**Serine/threonine protein phosphatase 2A regulatory subunit (ppp2r5eb) in Danio rerio**

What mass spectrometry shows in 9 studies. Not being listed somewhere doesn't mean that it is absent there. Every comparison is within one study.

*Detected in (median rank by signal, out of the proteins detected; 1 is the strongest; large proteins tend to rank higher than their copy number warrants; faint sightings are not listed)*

sperm | rank 1000 of 4700 (1 study)
eye | rank 1200 of 2700 (1 study)
ventricle | rank 1600 of 5000 (1 study)
gastrointestinal tract | rank 970 of 1700 (1 study)
atrium | rank 1900 of 5300 (1 study)
embryo | rank 1400 of 2700 (2 studies, 1100 to 1700)
larval trunk | rank 2000 of 5700 (1 study)
PAC2 cells | rank 2700 of 6400 (1 study)
liver | rank 3500 of 5200 (1 study)